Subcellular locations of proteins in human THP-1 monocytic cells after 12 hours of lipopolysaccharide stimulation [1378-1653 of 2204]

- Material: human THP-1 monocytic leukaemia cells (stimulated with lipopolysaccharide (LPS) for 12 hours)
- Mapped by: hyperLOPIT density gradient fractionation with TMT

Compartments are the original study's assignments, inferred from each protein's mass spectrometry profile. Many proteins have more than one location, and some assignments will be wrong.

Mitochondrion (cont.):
SPG7 (Mitochondrial inner membrane m-AAA protease component paraplegin); SQOR (Sulfide:quinone oxidoreductase, mitochondrial); SSBP1 (Single-stranded DNA-binding protein, mitochondrial); STOML2 (Stomatin-like protein 2, mitochondrial); SUCLA2 (Succinate--CoA ligase [ADP-forming] subunit beta, mitochondrial); SUCLG1 (Succinate--CoA ligase [ADP/GDP-forming] subunit alpha, mitochondrial); SUCLG2 (Succinate--CoA ligase [GDP-forming] subunit beta, mitochondrial); SUPV3L1 (ATP-dependent RNA helicase SUPV3L1, mitochondrial); SYNJ2BP (Synaptojanin-2-binding protein); TARS2 (Threonine--tRNA ligase, mitochondrial); TBRG4 (FAST kinase domain-containing protein 4); TDRKH (Tudor and KH domain-containing protein); TFAM (Transcription factor A, mitochondrial); TFB1M (Dimethyladenosine transferase 1, mitochondrial); TFB2M (Dimethyladenosine transferase 2, mitochondrial); TIMM10 (Mitochondrial import inner membrane translocase subunit Tim10).
TIMM10B (Mitochondrial import inner membrane translocase subunit Tim10 B); TIMM13 (Mitochondrial import inner membrane translocase subunit Tim13); TIMM17B (Mitochondrial import inner membrane translocase subunit Tim17-B); TIMM21 (Mitochondrial import inner membrane translocase subunit Tim21); TIMM23 (Mitochondrial import inner membrane translocase subunit Tim23); TIMM29 (Mitochondrial import inner membrane translocase subunit Tim29); TIMM44 (Mitochondrial import inner membrane translocase subunit TIM44); TIMM50 (Mitochondrial import inner membrane translocase subunit TIM50); TIMM8A (Mitochondrial import inner membrane translocase subunit Tim8 A); TIMM8B (Mitochondrial import inner membrane translocase subunit Tim8 B); TIMM9 (Mitochondrial import inner membrane translocase subunit Tim9); TIMMDC1 (Complex I assembly factor TIMMDC1, mitochondrial); TMEM11 (Transmembrane protein 11, mitochondrial); TMEM126A (Transmembrane protein 126A); TMEM160 (Transmembrane protein 160); TOMM40 (Mitochondrial import receptor subunit TOM40 homolog).
TOMM70 (Mitochondrial import receptor subunit TOM70); TRAP1 (Heat shock protein 75 kDa, mitochondrial); TRIAP1 (TP53-regulated inhibitor of apoptosis 1); TRMT10C (tRNA methyltransferase 10 homolog C); TRUB2 (Pseudouridylate synthase TRUB2, mitochondrial); TSFM (Elongation factor Ts, mitochondrial); TST (Thiosulfate sulfurtransferase); TUFM (Elongation factor Tu, mitochondrial); TXNRD2 (Thioredoxin reductase 2, mitochondrial); UQCC1 (Ubiquinol-cytochrome c reductase complex assembly factor 1); UQCC2 (Ubiquinol-cytochrome c reductase complex assembly factor 2); UQCC4 (Ubiquinol-cytochrome c reductase complex assembly factor 4); UQCR10 (Cytochrome b-c1 complex subunit 9); UQCRB (Cytochrome b-c1 complex subunit 7); UQCRC1 (Cytochrome b-c1 complex subunit 1, mitochondrial); UQCRC2 (Cytochrome b-c1 complex subunit 2, mitochondrial).
UQCRFS1 (Cytochrome b-c1 complex subunit Rieske, mitochondrial); UQCRH (Cytochrome b-c1 complex subunit 6, mitochondrial); UQCRQ (Cytochrome b-c1 complex subunit 8); VDAC1 (Non-selective voltage-gated ion channel VDAC1); VDAC3 (Non-selective voltage-gated ion channel VDAC3); WARS2 (Tryptophan--tRNA ligase, mitochondrial); XPNPEP3 (Xaa-Pro aminopeptidase 3); YARS2 (Tyrosine--tRNA ligase, mitochondrial); YME1L1 (ATP-dependent zinc metalloprotease YME1L1).

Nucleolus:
BOP1 (Ribosome biogenesis protein BOP1); BRIX1 (Ribosome biogenesis protein BRX1 homolog); BYSL (Bystin); DDX18 (ATP-dependent RNA helicase DDX18); DDX21 (Nucleolar RNA helicase 2); DDX27 (Probable ATP-dependent RNA helicase DDX27); DDX56 (Probable ATP-dependent RNA helicase DDX56); DKC1 (H/ACA ribonucleoprotein complex subunit DKC1); DNTTIP2 (Deoxynucleotidyltransferase terminal-interacting protein 2); EBNA1BP2 (Probable rRNA-processing protein EBP2); FBL (rRNA 2'-O-methyltransferase fibrillarin); FTSJ3 (pre-rRNA 2'-O-ribose RNA methyltransferase FTSJ3); GNL3 (Guanine nucleotide-binding protein-like 3); GTPBP4 (GTP-binding protein 4); MAK16 (Protein MAK16 homolog); MPHOSPH10 (U3 small nucleolar ribonucleoprotein protein MPP10); NAT10 (RNA cytidine acetyltransferase); NHP2 (H/ACA ribonucleoprotein complex subunit 2); NIFK (MKI67 FHA domain-interacting nucleolar phosphoprotein).
NKRF (NF-kappa-B-repressing factor); NOC2L (Nucleolar complex protein 2 homolog); NOM1 (Nucleolar MIF4G domain-containing protein 1); NOP14 (Nucleolar protein 14); NOP56 (Nucleolar protein 56); NOP58 (Nucleolar protein 58); PDCD11 (Protein RRP5 homolog); PPAN (Suppressor of SWI4 1 homolog); RBM28 (RNA-binding protein 28); REXO4 (RNA exonuclease 4); RRP1 (Ribosomal RNA processing protein 1 homolog A); RRP12 (RRP12-like protein); RRP9 (U3 small nucleolar RNA-interacting protein 2); RRS1 (Ribosome biogenesis regulatory protein homolog); RSL1D1 (Ribosomal L1 domain-containing protein 1); SNU13 (NHP2-like protein 1); TBL3 (Transducin beta-like protein 3); UTP18 (U3 small nucleolar RNA-associated protein 18 homolog); WDR36 (WD repeat-containing protein 36).
WDR43 (WD repeat-containing protein 43).

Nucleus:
ABCF3 (ATP-binding cassette sub-family F member 3); ACTL6A (Actin-like protein 6A); ADSL (Adenylosuccinate lyase); AKAP17A (A-kinase anchor protein 17A); ALYREF (THO complex subunit 4); ANKHD1 (Ankyrin repeat and KH domain-containing protein 1): UniProt's location: cytoplasm; APEX1 (DNA repair nuclease/redox regulator APEX1); AQR (RNA helicase aquarius); ARL6IP4 (ADP-ribosylation factor-like protein 6-interacting protein 4); ARNT (Aryl hydrocarbon receptor nuclear translocator); ASH2L (Set1/Ash2 histone methyltransferase complex subunit ASH2); ATXN2 (Ataxin-2): UniProt's location: cytoplasm; ATXN2L (Ataxin-2-like protein); BANF1 (Barrier-to-autointegration factor); BCAS2 (Pre-mRNA-splicing factor SPF27); BCLAF1 (Bcl-2-associated transcription factor 1).
BUB3 (Mitotic checkpoint protein BUB3); BUD31 (Protein BUD31 homolog); BZW1 (eIF5-mimic protein 2); BZW2 (eIF5-mimic protein 1): UniProt's location: cytoplasm; C19orf53 (Leydig cell tumor 10 kDa protein homolog); CAD (Multifunctional protein CAD); CAMK2D (Calcium/calmodulin-dependent protein kinase type II subunit delta): UniProt's location: cell membrane and sarcolemma; CAPRIN1 (Caprin-1): UniProt's location: cytoplasm and cytoplasmic ribonucleoprotein granule; CBX3 (Chromobox protein homolog 3); CCDC86 (Coiled-coil domain-containing protein 86); CD2BP2 (CD2 antigen cytoplasmic tail-binding protein 2); CDC5L (Cell division cycle 5-like protein); CDK2 (Cyclin-dependent kinase 2); CDK5RAP2 (CDK5 regulatory subunit-associated protein 2): UniProt's location: cytoplasm and cytoskeleton; CEP131 (Centrosomal protein of 131 kDa): UniProt's location: cytoplasm and cytoskeleton; CHERP (Calcium homeostasis endoplasmic reticulum protein): UniProt's location: cytoplasm and perinuclear region.
CHTF18 (Chromosome transmission fidelity protein 18 homolog); CIRBP (Cold-inducible RNA-binding protein); CKAP2 (Cytoskeleton-associated protein 2): UniProt's location: cytoplasm and cytoskeleton; CMTR1 (Cap-specific mRNA (nucleoside-2'-O-)-methyltransferase 1); COIL (Coilin); COPZ1 (Coatomer subunit zeta-1): UniProt's location: cytoplasm and Golgi; CPSF1 (Cleavage and polyadenylation specificity factor subunit 1); CPSF2 (Cleavage and polyadenylation specificity factor subunit 2); CPSF6 (Cleavage and polyadenylation specificity factor subunit 6); CPSF7 (Cleavage and polyadenylation specificity factor subunit 7); CSTF3 (Cleavage stimulation factor subunit 3); CTDSPL2 (CTD small phosphatase-like protein 2); CUL3 (Cullin-3); DCP1A (mRNA-decapping enzyme 1A); DCP2 (m7GpppN-mRNA hydrolase); DDB1 (DNA damage-binding protein 1).
DDX1 (ATP-dependent RNA helicase DDX1); DDX24 (ATP-dependent RNA helicase DDX24); DDX39A (ATP-dependent RNA helicase DDX39A); DDX39B (Spliceosome RNA helicase DDX39B); DDX3X (ATP-dependent RNA helicase DDX3X); DDX3Y (ATP-dependent RNA helicase DDX3Y); DDX42 (ATP-dependent RNA helicase DDX42); DDX46 (Probable ATP-dependent RNA helicase DDX46); DDX47 (Probable ATP-dependent RNA helicase DDX47); DDX5 (Probable ATP-dependent RNA helicase DDX5); DDX50 (ATP-dependent RNA helicase DDX50); DHX15 (ATP-dependent RNA helicase DHX15); DHX9 (ATP-dependent RNA helicase A); DIDO1 (Death-inducer obliterator 1); DIS3 (Exosome complex exonuclease RRP44); DNAJC17 (DnaJ homolog subfamily C member 17).
DNAJC2 (DnaJ homolog subfamily C member 2); DOCK2 (Dedicator of cytokinesis protein 2): UniProt's location: endomembrane system and cytoplasm; EDC3 (Enhancer of mRNA-decapping protein 3): UniProt's location: cytoplasm and p-body; EDC4 (Enhancer of mRNA-decapping protein 4); EEF1A1 (Elongation factor 1-alpha 1); EEF1A2 (Elongation factor 1-alpha 2): UniProt's location: endoplasmic reticulum; EFTUD2 (116 kDa U5 small nuclear ribonucleoprotein component); EIF2S1 (Eukaryotic translation initiation factor 2 subunit 1): UniProt's location: cytoplasm and stress granule; EIF2S2 (Eukaryotic translation initiation factor 2 subunit 2): UniProt's location: cytoplasm and cytosol; EIF2S3 (Eukaryotic translation initiation factor 2 subunit 3): UniProt's location: cytoplasm and cytosol; EIF3A (Eukaryotic translation initiation factor 3 subunit A): UniProt's location: cytoplasm; EIF3B (Eukaryotic translation initiation factor 3 subunit B): UniProt's location: cytoplasm and stress granule; EIF3C (Eukaryotic translation initiation factor 3 subunit C): UniProt's location: cytoplasm; EIF3E (Eukaryotic translation initiation factor 3 subunit E); EIF3F (Eukaryotic translation initiation factor 3 subunit F): UniProt's location: cytoplasm; EIF3G (Eukaryotic translation initiation factor 3 subunit G).
EIF3H (Eukaryotic translation initiation factor 3 subunit H): UniProt's location: cytoplasm; EIF3I (Eukaryotic translation initiation factor 3 subunit I): UniProt's location: cytoplasm; EIF3J (Eukaryotic translation initiation factor 3 subunit J): UniProt's location: cytoplasm; EIF3K (Eukaryotic translation initiation factor 3 subunit K); EIF3L (Eukaryotic translation initiation factor 3 subunit L): UniProt's location: cytoplasm; EIF3M (Eukaryotic translation initiation factor 3 subunit M): UniProt's location: cytoplasm; EIF4A1 (Eukaryotic initiation factor 4A-I): UniProt's location: cytoplasm and perinuclear region; EIF4A2 (Eukaryotic initiation factor 4A-II); EIF4A3 (Eukaryotic initiation factor 4A-III); EIF4B (Eukaryotic translation initiation factor 4B); EIF4E2 (Eukaryotic translation initiation factor 4E type 2): UniProt's location: cytoplasm and p-body; EIF4G3 (Eukaryotic translation initiation factor 4 gamma 3); EIF6 (Eukaryotic translation initiation factor 6); ELAVL1 (ELAV-like protein 1); ELMO1 (Engulfment and cell motility protein 1): UniProt's location: cytoplasm and cell membrane; ELOA (Elongin-A).
EML4 (Echinoderm microtubule-associated protein-like 4): UniProt's location: cytoplasm and cytoskeleton; ERH (Enhancer of rudimentary homolog); EWSR1 (RNA-binding protein EWS); EXOSC10 (Exosome complex component 10); EXOSC4 (Exosome complex component RRP41); EXOSC5 (Exosome complex component RRP46); EXOSC6 (Exosome complex component MTR3); EXOSC7 (Exosome complex component RRP42); FAM120A (Constitutive coactivator of PPAR-gamma-like protein 1): UniProt's location: cytoplasm and cell membrane; FAM98B (Protein FAM98B); FARSA (Phenylalanine--tRNA ligase alpha subunit): UniProt's location: cytoplasm; FARSB (Phenylalanine--tRNA ligase beta subunit): UniProt's location: cytoplasm; FEN1 (Flap endonuclease 1); FOXK1 (Forkhead box protein K1); FRG1 (Protein FRG1); FUBP3 (Far upstream element-binding protein 3).
FUS (RNA-binding protein FUS); G3BP1 (Ras GTPase-activating protein-binding protein 1); GAPDH (Glyceraldehyde-3-phosphate dehydrogenase); GNL2 (Nucleolar GTP-binding protein 2); GPATCH4 (G patch domain-containing protein 4); GTF2F1 (General transcription factor IIF subunit 1); GTF3C3 (General transcription factor 3C polypeptide 3); GTPBP1 (GTP-binding protein 1): UniProt's location: cytoplasm; HAUS6 (HAUS augmin-like complex subunit 6): UniProt's location: cytoplasm and cytoskeleton; HCFC1 (Host cell factor 1); HDAC1 (Histone deacetylase 1); HK2 (Hexokinase-2): UniProt's location: mitochondrion and cytoplasm; HNRNPA0 (Heterogeneous nuclear ribonucleoprotein A0); HNRNPA2B1 (Heterogeneous nuclear ribonucleoproteins A2/B1); HNRNPA3 (Heterogeneous nuclear ribonucleoprotein A3); HNRNPAB (Heterogeneous nuclear ribonucleoprotein A/B).
HNRNPC (Heterogeneous nuclear ribonucleoproteins C1/C2); HNRNPH1 (Heterogeneous nuclear ribonucleoprotein H); HNRNPL (Heterogeneous nuclear ribonucleoprotein L); HNRNPM (Heterogeneous nuclear ribonucleoprotein M); HNRNPR (Heterogeneous nuclear ribonucleoprotein R); HNRNPU (Heterogeneous nuclear ribonucleoprotein U); HNRNPUL1 (Heterogeneous nuclear ribonucleoprotein U-like protein 1); HNRNPUL2 (Heterogeneous nuclear ribonucleoprotein U-like protein 2); HSPA14 (Heat shock 70 kDa protein 14): UniProt's location: cytoplasm and cytosol; HTATSF1 (17S U2 SnRNP complex component HTATSF1); IGF2BP2 (Insulin-like growth factor 2 mRNA-binding protein 2); IK (Protein Red); ILF2 (Interleukin enhancer-binding factor 2); ILF3 (Interleukin enhancer-binding factor 3); ILKAP (Integrin-linked kinase-associated serine/threonine phosphatase 2C): UniProt's location: cytoplasm; INTS1 (Integrator complex subunit 1).
INTS14 (Integrator complex subunit 14); IRF8 (Interferon regulatory factor 8); KDM1A (Lysine-specific histone demethylase 1A); KHDRBS1 (KH domain-containing, RNA-binding, signal transduction-associated protein 1); KHSRP (Far upstream element-binding protein 2); KIF23 (Kinesin-like protein KIF23); KPNA2 (Importin subunit alpha-1); KRI1 (Protein KRI1 homolog); KRR1 (KRR1 small subunit processome component homolog); LANCL1 (Glutathione S-transferase LANCL1): UniProt's location: cytoplasm and cell membrane; LARP1 (La-related protein 1): UniProt's location: cytoplasm and cytoplasmic granule; LARP7 (La-related protein 7); LEMD3 (Inner nuclear membrane protein Man1); LSM14B (Protein LSM14 homolog B): UniProt's location: cytoplasm and cytoplasmic ribonucleoprotein granule; LSM2 (U6 snRNA-associated Sm-like protein LSm2); LSM7 (U6 snRNA-associated Sm-like protein LSm7).
LUC7L (Putative RNA-binding protein Luc7-like 1); LUC7L2 (Putative RNA-binding protein Luc7-like 2); LUC7L3 (Luc7-like protein 3); MAP7D1 (MAP7 domain-containing protein 1): UniProt's location: cytoplasm and cytoskeleton; MAP7D3 (MAP7 domain-containing protein 3): UniProt's location: cytoplasm and cytoskeleton; MATR3 (Matrin-3); MCM5 (DNA replication licensing factor MCM5); MDN1 (Midasin); MED15 (Mediator of RNA polymerase II transcription subunit 15); MEFV (Pyrin); METAP1 (Methionine aminopeptidase 1): UniProt's location: cytoplasm; MRTO4 (mRNA turnover protein 4 homolog); MSH2 (DNA mismatch repair protein Msh2); MTA2 (Metastasis-associated protein MTA2); MTREX (Exosome RNA helicase MTR4); MX2 (Interferon-induced GTP-binding protein Mx2).
MYBBP1A (Myb-binding protein 1A); MYH9 (Myosin-9): UniProt's location: cytoplasm and cytoskeleton; NCAPH (Condensin complex subunit 2); NCBP1 (Nuclear cap-binding protein subunit 1).